## Ras/Rap GTPase-activating protein SynGAP (Syngap1), Rattus norvegicus

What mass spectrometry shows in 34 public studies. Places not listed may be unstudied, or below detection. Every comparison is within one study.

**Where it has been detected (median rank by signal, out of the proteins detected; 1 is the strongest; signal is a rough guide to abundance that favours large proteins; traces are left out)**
  medial prefrontal cortex [rank 120 of 4500 (1 study)]
  visual cortex [rank 120 of 1900 (1 study)]
  neocortex [rank 180 of 3300 (1 study)]
  medial amygdala [rank 220 of 4500 (1 study)]
  lateral septum [rank 220 of 3800 (1 study)]
  hippocampus [rank 260 of 4200 (10 studies, middle half 190 to 340)]
  cerebral cortex [rank 550 of 3900 (1 study)]
  frontal cortex [rank 670 of 5800 (2 studies, 190 to 1200)]
  nucleus accumbens [rank 710 of 5900 (2 studies, 450 to 970)]
  brain [rank 750 of 3100 (8 studies, middle half 560 to 1000)]
  cortical neurons [rank 1400 of 4700 (1 study)]
  cerebellum molecular layer [rank 1900 of 5100 (1 study)]
  spinal cord [rank 2000 of 5500 (2 studies, 1700 to 2300)]
  cerebellar white matter [rank 2700 of 4900 (1 study)]

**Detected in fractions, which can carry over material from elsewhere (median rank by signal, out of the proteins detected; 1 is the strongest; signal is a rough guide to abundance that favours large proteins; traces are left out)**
  prefrontal cortex, synaptosomes [rank 48 of 1800 (1 study)]
  frontal cortex, synaptosomes [rank 160 of 6700 (1 study)]
  hippocampus, synaptosomes [rank 110 of 2100 (1 study)]
  hippocampus, synaptoneurosomes [rank 260 of 3800 (1 study)]
  striatum, membranes [rank 260 of 2400 (1 study)]

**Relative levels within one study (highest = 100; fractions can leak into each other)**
  brain 100, testis 7

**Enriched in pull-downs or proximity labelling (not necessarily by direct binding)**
  GST-14-3-3 epsilon pull-downs from cortical neuron lysate of embryonic rats | wild-type 14-3-3 pull-down vs K49E mutant 14-3-3 pull-down, both with vehicle | quantified only in WT vehicle (n=3)

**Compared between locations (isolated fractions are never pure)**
  Rattus norvegicus | liver vs brain | 54x lower (n=8, technical repeats)